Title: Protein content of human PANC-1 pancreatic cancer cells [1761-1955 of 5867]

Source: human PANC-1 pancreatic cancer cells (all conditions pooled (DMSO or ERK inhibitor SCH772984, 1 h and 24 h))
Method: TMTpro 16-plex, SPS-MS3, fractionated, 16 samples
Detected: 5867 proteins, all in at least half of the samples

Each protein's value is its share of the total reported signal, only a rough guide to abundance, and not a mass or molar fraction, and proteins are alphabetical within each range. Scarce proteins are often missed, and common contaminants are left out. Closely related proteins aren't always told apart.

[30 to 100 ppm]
AASDHPPT [Q9NRN7]; ABCD3 [P28288]; ABHD10 [Q9NUJ1]; ACAA2 [P42765]; ACAP2 [Q15057]; ACBD3 [Q9H3P7]; ACOT1/ACOT2 [Q86TX2]; ACTR10 [Q9NZ32]; ADAM10 [O14672]; AHCYL1 [O43865]; AKAP9 [Q99996]; ALDH1L2 [Q3SY69]; APLP2 [Q06481]; ARIH1 [Q9Y4X5]; ARMC6 [Q6NXE6].
ARPP19 [P56211]; ASL [P04424]; ATP2B4 [P23634]; ATP5MK [Q96IX5]; ATRX [P46100]; BCL2L13 [Q9BXK5]; BICD2 [Q8TD16]; CC2D1B [Q5T0F9]; CHD1 [O14646]; CHD2 [O14647]; CHMP4A [Q9BY43]; CIAO1 [O76071]; CLASP2 [O75122]; CNPY2 [Q9Y2B0]; COIL [P38432].
COPS8 [Q99627]; COX5A [P20674]; CPT2 [P23786]; CSNK2A2 [P19784]; CTBP1 [Q13363]; CTCF [P49711]; CYB5B [O43169]; CYP51A1 [Q16850]; DAP [P51397]; DARS2 [Q6PI48]; DDX24 [Q9GZR7]; DDX27 [Q96GQ7]; DDX47 [Q9H0S4]; DHX38 [Q92620]; DIP2B [Q9P265].
DLG1 [Q12959]; DTX3L [Q8TDB6]; EBNA1BP2 [Q99848]; EDC3 [Q96F86]; EIF2B2 [P49770]; EIF2B5 [Q13144]; EIF4E [P06730]; EMG1 [Q92979]; EPN1 [Q9Y6I3]; EPS8L2 [Q9H6S3]; ETFDH [Q16134]; EXOC4 [Q96A65]; EXOC8 [Q8IYI6]; FANCI [Q9NVI1]; FHIP2A [Q5W0V3].
FLOT2 [Q14254]; FXR2 [P51116]; GALE [Q14376]; GALNT1 [Q10472]; GMPPA [Q96IJ6]; GPATCH4 [Q5T3I0]; GPX4 [P36969]; GRSF1 [Q12849]; HACD3 [Q9P035]; HDGFL2 [Q7Z4V5]; HGS [O14964]; HIF1AN [Q9NWT6]; HNRNPLL [Q8WVV9]; HSDL2 [Q6YN16]; HSPA14 [Q0VDF9].
IL6ST [P40189]; INTS3 [Q68E01]; IPO11 [Q9UI26]; IRF2BPL [Q9H1B7]; IST1 [P53990]; KANK2 [Q63ZY3]; KIF20A [O95235]; KIF23 [Q02241]; KIF2A [O00139]; KMT2A [Q03164]; KPNA1 [P52294]; LMCD1 [Q9NZU5]; LNPEP [Q9UIQ6]; LRPAP1 [P30533]; MARCKSL1 [P49006].
MAT2B [Q9NZL9]; MESD [Q14696]; METTL13 [Q8N6R0]; MICAL1 [Q8TDZ2]; MON2 [Q7Z3U7]; MRPL11 [Q9Y3B7]; MRPL15 [Q9P015]; MRPL44 [Q9H9J2]; MT-CO2 [P00403]; MTX2 [O75431]; MYG1 [Q9HB07]; NAA25 [Q14CX7]; NAPG [Q99747]; NCAPG2 [Q86XI2]; NCOR1 [O75376].
NDUFAF3 [Q9BU61]; NDUFS5 [O43920]; NGEF [Q8N5V2]; NIPSNAP1 [Q9BPW8]; NOSIP [Q9Y314]; NPM3 [O75607]; NUDCD3 [Q8IVD9]; NUFIP2 [Q7Z417]; NUP210 [Q8TEM1]; OCRL [Q01968]; OGFR [Q9NZT2]; OSBPL11 [Q9BXB4]; PADI2 [Q9Y2J8]; PARP14 [Q460N5]; PDHA1 [P08559].
PDXK [O00764]; PELP1 [Q8IZL8]; PFN2 [P35080]; PGM3 [O95394]; PIR [O00625]; POGLUT1 [Q8NBL1]; POLA1 [P09884]; POLR1B [Q9H9Y6]; POLR1C [O15160]; PPAT [Q06203]; PPP1R9B [Q96SB3]; PRC1 [O43663]; PRPF3 [O43395]; PRPF31 [Q8WWY3]; PRPSAP1 [Q14558].
PRRC2B [Q5JSZ5]; PRSS23 [O95084]; PSMD9 [O00233]; PTBP3 [O95758]; PTPN23 [Q9H3S7]; PWP1 [Q13610]; Q6ZSR9 (Uncharacterized protein FLJ45252); RAB10 [P61026]; RASA3 [Q14644]; RAVER1 [Q8IY67]; RBM22 [Q9NW64]; RHEB [Q15382]; RIPK1 [Q13546]; RNF113A [O15541]; RPL7L1 [Q6DKI1].
RRN3 [Q9NYV6]; RTTN [Q86VV8]; SCAF4 [O95104]; SCAF8 [Q9UPN6]; SDF4 [Q9BRK5]; SEC23A [Q15436]; SEC61A1 [P61619]; SHC1 [P29353]; SKIC8 [Q9GZS3]; SLC12A7 [Q9Y666]; SLC25A12 [O75746]; SMARCE1 [Q969G3]; SNX1 [Q13596]; SSR3 [Q9UNL2]; STIM1 [Q13586].
STK10 [O94804]; STK26 [Q9P289]; STK4 [Q13043]; STXBP1 [P61764]; SUGP1 [Q8IWZ8]; SYNJ2 [O15056]; TAOK1 [Q7L7X3]; TBL2 [Q9Y4P3]; TFB2M [Q9H5Q4]; THEM6 [Q8WUY1]; THOC5 [Q13769]; TM4SF4 [P48230]; TMEM214 [Q6NUQ4]; TOM1L2 [Q6ZVM7]; TOP2B [Q02880].
TOR1AIP2 [Q8NFQ8]; TPMT [P51580]; TRAPPC8 [Q9Y2L5]; TRIP10 [Q15642]; TRIR [Q9BQ61]; TRRAP [Q9Y4A5]; TWF2 [Q6IBS0]; TYMS [P04818]; UBE4B [O95155]; UPF2 [Q9HAU5]; UTP25 [Q68CQ4]; WBP11 [Q9Y2W2]; YARS2 [Q9Y2Z4]; ZNF318 [Q5VUA4]; ZNF598 [Q86UK7].